Mus musculus AMP deaminase 1 (Ampd1)

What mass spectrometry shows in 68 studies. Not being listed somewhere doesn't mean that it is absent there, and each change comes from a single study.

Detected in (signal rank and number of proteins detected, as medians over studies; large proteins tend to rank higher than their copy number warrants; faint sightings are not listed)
* muscle — no. 50 of 3500 (3 studies, 45 to 66)
* skeletal muscle — no. 88 of 3200 (17 studies, middle half 74 to 160)
* gastrocnemius muscle — no. 81 of 2700 (7 studies, 50 to 100)
* extensor digitorum longus muscle — no. 100 of 3400 (2 studies, 52 to 150)
* triceps brachii muscle — no. 81 of 2000 (1 study)
* rectus femoris muscle — no. 95 of 2700 (1 study)
* quadriceps muscle — no. 120 of 3100 (3 studies, 59 to 190)
* tibialis anterior muscle — no. 100 of 1900 (4 studies, 88 to 150)
* flexor digitorum brevis muscle — no. 100 of 1700 (1 study)
* diaphragm — no. 330 of 6100 (1 study)
* muscle-tendon junction — no. 330 of 3400 (1 study)
* skeletal muscle fibers — no. 280 of 1500 (3 studies, 170 to 320)
* cortical GFP-negative cells — no. 520 of 4700 (1 study)
* soleus muscle — no. 390 of 2500 (8 studies, middle half 310 to 500)
* tendon — no. 500 of 3600 (1 study)
* blood plasma — no. 840 of 1600 (2 studies, 500 to 1200)
* back skin — no. 1500 of 3600 (1 study)
* brown adipose tissue — no. 1700 of 4300 (5 studies, 1100 to 3100)
* forepaw — no. 1600 of 3500 (1 study)
* bone marrow — no. 2400 of 6200 (3 studies, 1700 to 2400)
* colon — no. 3000 of 7400 (2 studies, 2600 to 3300)
* sciatic nerve — no. 3400 of 7000 (3 studies, 1700 to 4800)
* epididymal white adipose tissue — no. 3100 of 4800 (1 study)
* visceral adipose tissue — no. 3800 of 6300 (2 studies, 1500 to 6100)
* pelvis — no. 3700 of 6100 (1 study)
* striatum — no. 4900 of 7800 (1 study)

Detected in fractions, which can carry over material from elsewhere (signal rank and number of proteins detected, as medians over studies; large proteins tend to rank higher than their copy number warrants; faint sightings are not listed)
* gastrocnemius muscle, soluble fraction — no. 52 of 4300 (1 study)
* skeletal muscle, insoluble fraction — no. 58 of 1800 (1 study)
* skeletal muscle, myofibrillar fraction — no. 50 of 1100 (1 study)
* skeletal muscle, soluble fraction — no. 85 of 3100 (1 study)
* skeletal muscle, cytosol — no. 120 of 1500 (1 study)
* triceps brachii muscle, myofibrillar fraction — no. 70 of 460 (1 study)
* skeletal muscle, integral membranes — no. 160 of 1100 (1 study)

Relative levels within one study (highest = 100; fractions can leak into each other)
* skeletal muscle 100, bone marrow 2
* paw skin 100, sciatic nerve 76, dorsal root ganglion 9

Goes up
* back skin of adult mice; cligosiban vs vehicle gel, both with imiquimod: 1.6× (n=6)

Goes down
* forepaws of mice; RDEB vs wild type, 10 weeks old: 11× (n=3)
* gastrocnemius muscle of adult male mice; COX10 knockout vs wild type: 7.4× (n=3)
* kidney of C57BL/6J mice; 4 weeks vs 1 week of age: 1.8× (n=10)
* skeletal muscle of mice; old vs young mice, both on ad libitum diet: 1.6× (n=3)
* back skin of adult mice; imiquimod with vehicle gel vs vehicle gel only: 1.8× (n=6)
* soleus muscle of adult male C57BL/6J mice; hypergravity (3 g) vs normal gravity (1 g): 1.6× (n=5)

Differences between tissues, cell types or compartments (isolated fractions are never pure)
* myosin-heavy-chain-immunolabeled, laser-microdissected skeletal muscle fibers from soleus and tibialis anterior of wild-type mice; type IIb vs type I fibers: 5.5× higher (n=15)
* myosin-heavy-chain-immunolabeled, laser-microdissected skeletal muscle fibers from soleus and tibialis anterior of wild-type mice; type IIx vs type I fibers: 2.1× higher (n=13)
* myosin-heavy-chain-immunolabeled, laser-microdissected skeletal muscle fibers from soleus and tibialis anterior of wild-type mice; type IIx vs type IIb fibers: 2.8× lower (n=13)